**Homo sapiens CNTRL – Centriolin**

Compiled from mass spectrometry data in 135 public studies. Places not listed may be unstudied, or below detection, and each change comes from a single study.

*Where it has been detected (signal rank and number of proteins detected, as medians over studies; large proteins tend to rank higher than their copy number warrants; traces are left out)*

- OCI-Ly1 cells  no. 590 of 7900 (1 study)
- bronchoalveolar lavage fluid (Homo sapiens with Severe acute respiratory syndrome coronavirus 2)  no. 190 of 720 (1 study)
- melanoma cells  no. 1100 of 7400 (1 study)
- KBM-7 cells  no. 1300 of 7500 (1 study)
- nasal epithelium ALI culture (Homo sapiens with Severe acute respiratory syndrome coronavirus 2)  no. 1200 of 4300 (1 study)
- NALM-6 cells  no. 1800 of 8100 (1 study)
- thyroid  no. 880 of 1900 (1 study)
- lymph node  no. 1000 of 2000 (1 study)
- BeWo b30 cells  no. 1500 of 4000 (1 study)
- H4 neuroglioma cells  no. 1400 of 3500 (1 study)
- CD34+ hematopoietic stem/progenitor cells  no. 2000 of 7000 (1 study)
- T-REx-293 cells  no. 2300 of 8900 (1 study)
- CD4+ CAR-T cells  no. 1700 of 5100 (1 study)
- TEX cells  no. 2000 of 6800 (1 study)
- hCMEC/D3 cells  no. 1400 of 3200 (1 study)
- peripheral blood mononuclear cells  no. 2000 of 6100 (2 studies, 1800 to 2100)
- iPSC-derived microglia  no. 2100 of 6500 (1 study)
- skull  no. 1900 of 5100 (1 study)
- testis  no. 2000 of 5700 (1 study)
- T-ALL cells  no. 2400 of 7500 (1 study)
- muscle-tendon tissue  no. 1600 of 3000 (1 study)
- ovarian tumor  no. 2700 of 8100 (2 studies, 2400 to 3000)
- memory T cells  no. 2200 of 5500 (1 study)
- neutrophils  no. 1600 of 2900 (1 study)
- pelvis  no. 2200 of 5400 (1 study)
- RS4;11 cells  no. 2300 of 5800 (1 study)
- pancreas  no. 2500 of 6200 (1 study)
- AML cells  no. 2400 of 5800 (2 studies, 1600 to 3200)
- pancreatic cancer cells  no. 2500 of 6300 (1 study)
- lung tumor  no. 2700 of 6800 (2 studies, 710 to 4600)
- bronchoalveolar lavage fluid  no. 1800 of 2800 (2 studies, 410 to 3200)
- HaCaT cells  no. 3000 of 7500 (2 studies, 1900 to 4000)
- head and neck squamous cell carcinoma tumor  no. 3400 of 9200 (1 study)
- KG-1 cells  no. 2800 of 6000 (1 study)
- naive T cells  no. 2600 of 5400 (1 study)
- blood neutrophils  no. 2600 of 5000 (1 study)
- OCI-AML2 cells  no. 2400 of 4400 (2 studies, 1700 to 3100)
- A549 cells (Homo sapiens with Influenza A virus)  no. 3100 of 6800 (2 studies, 3000 to 3100)
- ML-2 cells  no. 2800 of 5800 (1 study)
- iPSC-derived macrophages  no. 3200 of 7200 (2 studies, 2700 to 3700)
- HL-60 cells  no. 2900 of 5800 (2 studies, 2600 to 3200)
- soleus muscle  no. 2900 of 5800 (1 study)
- Kasumi-1 cells  no. 2600 of 4500 (3 studies, 2100 to 3100)
- CD4+CCR6+ T cells  no. 2700 of 5000 (1 study)
- OCI-AML5 cells  no. 3000 of 5900 (1 study)
- T cells  no. 2600 of 4600 (2 studies, 1500 to 3700)
- EOL-1 cells  no. 3000 of 5900 (1 study)
- nasal epithelium ALI culture  no. 2600 of 4300 (1 study)
- skull bone marrow  no. 2600 of 4300 (1 study)
- glioblastoma  no. 3000 of 6000 (2 studies, 1000 to 5100)
- vertebra  no. 3000 of 5700 (1 study)
- Mono-Mac-6 cells  no. 3100 of 6000 (1 study)
- NB4 cells  no. 2800 of 4900 (2 studies, 2700 to 2900)
- RKO cells  no. 3400 of 7300 (2 studies, 1900 to 5000)
- U-937 cells  no. 3300 of 6400 (3 studies, 2700 to 4200)
- SIG-M5 cells  no. 3100 of 5800 (1 study)
- MM.1S cells  no. 3500 of 7100 (2 studies, 3200 to 3800)
- MIA PaCa-2 cells  no. 3900 of 8600 (1 study)
- HEK293T cells  no. 3700 of 7800 (4 studies, 200 to 5600)
- SD-1 cells  no. 3200 of 5700 (1 study)
- THP-1 cells  no. 3300 of 5900 (5 studies, 1100 to 3900)
- THP-1 cells (Homo sapiens with Semliki Forest virus)  no. 3000 of 4900 (1 study)
- MM6 cells  no. 3300 of 5900 (1 study)
- KG-1a cells  no. 3400 of 6000 (1 study)
- PLB-985 cells  no. 3400 of 5900 (1 study)
- pelvis bone marrow  no. 3200 of 5500 (1 study)
- HK-2 cells (Homo sapiens with Severe acute respiratory syndrome coronavirus 2)  no. 2900 of 4300 (1 study)
- SH-SY5Y cells  no. 4200 of 9000 (4 studies, 1200 to 6300)
- mesenchymal stem cells  no. 3900 of 7500 (1 study)
- colorectal tumor  no. 4500 of 10000 (1 study)
- H460 cells  no. 3700 of 6500 (1 study)
- MV4-11 cells  no. 4100 of 7700 (2 studies, 2800 to 5300)
- THP-1 macrophages  no. 3500 of 5500 (3 studies, 500 to 4200)
- UT-7 cells  no. 3600 of 5900 (1 study)
- bone marrow plasma cells  no. 3600 of 5900 (1 study)
- MD55A3 cells  no. 4200 of 7700 (1 study)
- OCI-AML3 cells  no. 3700 of 6000 (1 study)
- LS180 cells  no. 5000 of 11000 (1 study)
- valve interstitial cells  no. 4200 of 7600 (1 study)
- SET-2 cells  no. 3700 of 5900 (1 study)
- NCI-H1568 cells  no. 4100 of 7200 (1 study)
- WM239A cells  no. 4100 of 7100 (1 study)
- SKM-1 cells  no. 3800 of 6000 (1 study)
- A549 cells  no. 4300 of 7700 (2 studies, 4100 to 4500)
- peripheral blood leukemia cells  no. 3800 of 5800 (1 study)
- LS1034 cells  no. 4400 of 7900 (1 study)
- SEM cells  no. 4500 of 8100 (1 study)
- A375 cells  no. 4600 of 8500 (2 studies, 3000 to 6200)
- THP-1 macrophages (Homo sapiens with Vaccinia virus)  no. 4300 of 7200 (1 study)
- lymphoma cell lines  no. 4800 of 9100 (1 study)
- Ramos cells  no. 4200 of 6700 (2 studies, 3700 to 4600)
- HepG2 cells  no. 4800 of 8700 (2 studies, 4700 to 4900)
- MOLM-13 cells  no. 4500 of 7600 (2 studies, 3400 to 5500)
- U-87 MG cells  no. 4400 of 7400 (1 study)
- colon organoids  no. 4500 of 7500 (1 study)
- U1 cells (Homo sapiens with Human immunodeficiency virus 1)  no. 4200 of 6400 (1 study)
- HaCaT cells (Homo sapiens with Human alphaherpesvirus 1)  no. 4300 of 6600 (1 study)
- HCT116 cells  no. 5000 of 9100 (2 studies, 2600 to 7400)
- KCNR cells  no. 4900 of 8700 (1 study)
- 1321N1 cells  no. 5600 of 11000 (1 study)
- DAOY cells  no. 4500 of 7000 (1 study)
- hESC-derived organoids  no. 4600 of 7200 (1 study)
- prostate cancer organoids  no. 4600 of 7100 (1 study)
- MAST109 cells  no. 5100 of 8700 (1 study)
- CD4+ T cells  no. 4800 of 7700 (2 studies, 4300 to 5300)
- Mast97 cells  no. 5200 of 8700 (1 study)
- foreskin fibroblasts  no. 5300 of 9000 (1 study)
- RC-K8 cells  no. 5000 of 7800 (1 study)
- LM2 cells  no. 4800 of 7100 (1 study)
- JJN-3 cells  no. 5300 of 8400 (1 study)
- pancreatic tumor  no. 5300 of 8200 (2 studies, 4800 to 5700)
- 22Rv1 cells  no. 5000 of 7300 (1 study)
- NCI-H929 cells  no. 5500 of 8500 (1 study)
- HMy2.C1R cells  no. 5300 of 7700 (1 study)
- leukemic stem/progenitor cells  no. 5300 of 7800 (1 study)
- D283 Med cells  no. 5900 of 9600 (1 study)
- mobilized peripheral blood CD34+ cells  no. 5600 of 8300 (1 study)
- KYSE-270 cells  no. 5700 of 8300 (1 study)
- induced pluripotent stem cells  no. 6400 of 9600 (1 study)
- embryoid bodies  no. 6600 of 9500 (1 study)
- MDA-MB-468 cells  no. 7100 of 11000 (1 study)

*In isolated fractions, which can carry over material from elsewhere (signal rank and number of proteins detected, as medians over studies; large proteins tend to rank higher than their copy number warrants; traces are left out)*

- KE-37 cells, centrosomes  no. 5 of 3000 (1 study)
- T47D cells, mitochondria  no. 240 of 2100 (1 study)

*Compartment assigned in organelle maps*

- cytosol, including cytoskeleton  HCC827 cells, NCI-H322 cells, U251 cells
- nucleus (UniProt gives cytoplasm and cytoskeleton)  HEK293 cells

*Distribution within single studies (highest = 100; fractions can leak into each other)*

- haematopoietic and lymphoid cancer cell lines 100, bone cancer cell lines 72, esophagus cancer cell lines 72, upper aerodigestive tract cancer cell lines 55, down to biliary tract cancer cell lines 26
- HCC1937 cells 100, SUM185PE cells 68, HCC1599 cells 47, MDA-MB-231 cells 44, down to HCC2157 cells 33
- Kupffer cells 100, hepatocytes 9
- RS4;11 cells 100, SKM-1 cells 76, KG-1 cells 75, MV4-11 cells 71, down to OCI-AML3 cells 38

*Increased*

- influenza A virus infection (18 h) vs mock — human A549 cells — 1.7x (n=3)
- ancestral SARS-CoV-2 (3 days) vs UV-inactivated ancestral virus — human Calu-3 lung adenocarcinoma cells — 1.7x (n=3)
- ancestral SARS-CoV-2 (3 days) vs not infected — human Calu-3 lung adenocarcinoma cells — 1.7x (n=3)
- alpha variant SARS-CoV-2 (3 days) vs not infected — human Calu-3 lung adenocarcinoma cells — 1.6x (n=3)
- doxycycline-induced EWSR1-FLI1 knockdown vs untreated — human EW-7 Ewing sarcoma cells with doxycycline-inducible EWSR1-FLI1 shRNA — 2.2x (n=3)
- doxycycline-induced SPG7 E409Q vs uninduced (DMSO) — human HEK cells with inducible His-tagged SPG7 — 1.6x (n=5)
- day 7 of differentiation vs day 0 iPSCs — human Ff-I01 iPSCs differentiated into hepatocyte-like cells in 2D culture — 2.1x (n=3)
- day 9 of differentiation vs day 0 iPSCs — human Ff-I01 iPSCs differentiated into hepatocyte-like cells in 2D culture — 4x (n=3)
- day 11 of differentiation vs day 0 iPSCs — human Ff-I01 iPSCs differentiated into hepatocyte-like cells in 2D culture — 9.9x (n=3)
- day 13 of differentiation vs day 0 iPSCs — human Ff-I01 iPSCs differentiated into hepatocyte-like cells in 2D culture — 13x (n=3); this study has 2 more such comparisons
- palbociclib (7 days) vs DMSO, in serum-containing medium — human MDA-MB-231 breast cancer cells — 1.6x (n=2)
- CD44 siRNA knockdown vs control — human MDA-MB-468 breast cancer cells — 2.6x (n=3)
- SARS-CoV-2 infection (72 h) vs mock infection — primary human nasal epithelial cells differentiated at air-liquid interface — 4.9x (n=6)
- day 59 duct-like organoids vs day 13 pancreatic progenitors — pancreatic cells differentiated in vitro from human embryonic stem cell line HUES8 — 1.6x (n=3)
- doxycycline-induced EWSR1-FLI1 knockdown vs untreated — human RD-ES Ewing sarcoma cells with doxycycline-inducible EWSR1-FLI1 shRNA — 1.5x (n=3)
- 2 days after wounding vs 1 day after wounding — full-thickness skin biopsies from leg wounds of healthy older adults — 4.3x (n=14)

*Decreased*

- riboflavin-deficient vs 1 µM riboflavin medium, 144 h — human A375 melanoma cells — 1.8x (n=5)
- CR-1-31-B (10 nM, 36 h) vs DMSO — human A375 melanoma cells — quantified only in A375 DMSO (n=4)
- NS1 G184R vs NS1 G184 virus (S103/I106 background) — human A549 cells — 1.5x (n=6)
- EBV infection (2 days) vs uninfected — primary B cells isolated from human peripheral blood and cultured — 1.5x (n=3)
- EBV infection (4 days) vs uninfected — primary B cells isolated from human peripheral blood and cultured — 2x (n=3)
- EBV infection (7 days) vs uninfected — primary B cells isolated from human peripheral blood and cultured — 2x (n=3)
- EBV infection (14 days) vs uninfected — primary B cells isolated from human peripheral blood and cultured — 2.1x (n=3)
- EBV infection (28 days) vs uninfected — primary B cells isolated from human peripheral blood and cultured — 2.4x (n=3)
- doxycycline-induced EWSR1-ERG knockdown vs untreated — human CHLA-25 Ewing sarcoma cells with doxycycline-inducible EWSR1-ERG shRNA — 2.5x (n=3)
- MG132 vs DMSO in cysteine-free medium — human HEK293T cells — 1.9x (n=4)
- day 1 vs day 0 of neuronal differentiation — H9 human embryonic stem cells differentiating into induced neurons by NGN2 induction — 1.7x (n=2)
- day 2 vs day 0 of neuronal differentiation — H9 human embryonic stem cells differentiating into induced neurons by NGN2 induction — 1.7x (n=2)
- day 4 vs day 0 of neuronal differentiation — H9 human embryonic stem cells differentiating into induced neurons by NGN2 induction — 1.4x (n=2)
- day 6 vs day 0 of neuronal differentiation — H9 human embryonic stem cells differentiating into induced neurons by NGN2 induction — 1.3x (n=2); this study has 3 more such comparisons
- day 4 of differentiation vs day 0 iPSCs — human Ff-I01 iPSCs differentiated into hepatocyte-like cells in 2D culture — 1.5x (n=2)
- chronic BRAF-inhibitor resistant vs parental, both DMSO-treated — human K029A melanoma cells — 1.7x (n=3)
- CDS2 knockout vs control sgRNA — human K562 leukemia cells — 1.5x (n=4)
- WEHI-092 (10 µM, 24 h) vs DMSO — human MDA-MB-231 breast cancer cells — 2x (n=5)
- WEHI-092 (6 h) vs DMSO — human MDA-MB-231 breast cancer cells — 2x (n=5)
- WEHI-092 (24 h) vs DMSO — human MDA-MB-231 breast cancer cells — 2x (n=5)
- E14 (1 µM, 18 h) vs DMSO — human MM.1S multiple myeloma cells — 1.5x (n=4)
- doxycycline-induced CDS2 knockout vs DMSO vehicle — human OMM2.5 uveal melanoma cells expressing Cas9 with a doxycycline-inducible CDS2 sgRNA — 1.3x (n=3)
- 5 uM brequinar (24 h) vs DMSO — human PaTu-8988T pancreatic cancer cells — 1.4x (n=3)
- 12 h after enzymatic dissociation vs undissociated monolayer — human induced pluripotent stem cell-derived retinal pigment epithelium monolayers — 2.7x (n=3)

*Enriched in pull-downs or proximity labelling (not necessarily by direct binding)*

- EVI1 IP vs IgG IP, in 4x PLASS control cells — anti-EVI1 immunoprecipitates from nuclear lysates of human MUTZ3 cells vs IgG control immunoprecipitates from nuclear lysates of human MUTZ3 cells — quantified only in EVI1 IP PLASS (n=3)
- EVI1 IP vs IgG IP, in 4x PLDLS cells — anti-EVI1 immunoprecipitates from nuclear lysates of human MUTZ3 cells vs IgG control immunoprecipitates from nuclear lysates of human MUTZ3 cells — quantified only in EVI1 IP PLDLS (n=3)
- HA-AURORA A pull-down vs empty vector control — anti-HA immunoprecipitates from thymidine-synchronized S-phase human MV4-11 cells — quantified only in AURKA bait (n=2)
- HA-AURORA A pull-down vs empty vector control, both with RNase treatment — anti-HA immunoprecipitates from thymidine-synchronized S-phase human MV4-11 cells — quantified only in AURKA bait +RNase (n=2)
- 5' cap0 dsRNA vs 5' hydroxyl dsRNA — nucleic acid affinity pull-downs from lysates of human THP-1 cells — 9.4x (n=4)

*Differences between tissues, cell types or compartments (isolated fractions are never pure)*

- membrane/organelle fraction vs cytosol, resting cells — Homo sapiens CD4+ T cells — 1.7x lower (n=3)
- FOXJ1-positive vs FOXJ1-negative epithelium — laser-microdissected epithelial cells from human fallopian tube lesions and high-grade serous carcinoma — 2.4x higher (n=25)
- skull vs vertebra — Homo sapiens — 1.9x higher (n=15)

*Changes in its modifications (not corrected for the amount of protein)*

- S1475 phosphorylation (Q7Z7A1): additional 10% serum (10 min) vs untreated — human SU-DHL-4 cells — 34x higher (n=4)
- S1647 phosphorylation (Q7Z7A1): additional 10% serum (10 min) vs untreated — human SU-DHL-4 cells — 5.6x higher (n=4)
- T1175 phosphorylation (Q7Z7A1): 30 min anti-IgM stimulation vs unstimulated, both with DMSO solvent — human BL-2 Burkitt lymphoma cells — 1.5x lower (n=2)